## Proteins differing between single-cell-derived spheroids of human SW620 and SW480 colorectal cancer lines

SW480 and SW620 are colorectal cancer cell lines from a single patient: SW480 from the primary tumour and SW620 from a later lymph node metastasis. Single cells of each line were grown into spheroids under identical serum-free conditions, and whole spheroids were profiled by label-free data-independent mass spectrometry. The comparison gives SW620 relative to SW480.

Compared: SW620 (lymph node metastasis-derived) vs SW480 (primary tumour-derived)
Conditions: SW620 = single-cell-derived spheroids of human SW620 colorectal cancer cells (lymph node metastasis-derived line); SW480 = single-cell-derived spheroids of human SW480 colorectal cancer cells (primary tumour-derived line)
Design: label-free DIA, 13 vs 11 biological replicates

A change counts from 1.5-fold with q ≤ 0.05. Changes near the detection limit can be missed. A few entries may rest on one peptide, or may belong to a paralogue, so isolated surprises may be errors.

Of 3547 proteins tested, 4 were higher and 9 lower in “SW620” than in “SW480”.

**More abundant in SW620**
gene name	accession	name	fold change	replicates agreeing	q
DPYSL3	Q14195	Dihydropyrimidinase-related protein 3	2.3x	12/13	0.03
CHLSN	Q9BRJ6	Protein cholesin	2.1x	11/11	0.04
DNAAF5	Q86Y56	Dynein axonemal assembly factor 5	1.5x	13/13	0.03
MCM5	P33992	DNA replication licensing factor MCM5	1.5x	12/12	0.04

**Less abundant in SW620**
gene	protein id	protein	fold change	replicates agreeing	q
RBP1	P09455	Retinol-binding protein 1	12x	9/9	0.0002
CKB	P12277	Creatine kinase B-type	9.1x	12/12	0.03
AVEN	Q9NQS1	Cell death regulator Aven	3.5x	9/9	0.003
CD44	P16070	CD44 antigen	3.4x	12/13	0.02
HOOK1	Q9UJC3	Protein Hook homolog 1	3.4x	12/12	0.01
TUBB2A	Q13885	Tubulin beta-2A chain	2.4x	11/11	0.003
VPS37B	Q9H9H4	Vacuolar protein sorting-associated protein 37B	2.2x	9/9	0.03
NQO1	P15559	NAD(P)H dehydrogenase [quinone] 1	2.1x	13/13	0.009
TPT1	P13693	Translationally-controlled tumor protein	1.5x	13/13	0.01

Retinol-binding protein 1 and creatine kinase B are the most strongly reduced in SW620, with CD44 and the detoxifying enzyme NQO1 also lower, while DPYSL3 and the replication licensing factor MCM5 are higher. The two lines have been cultured separately for decades, so their differences reflect the history of each line as well as anything specific to metastasis.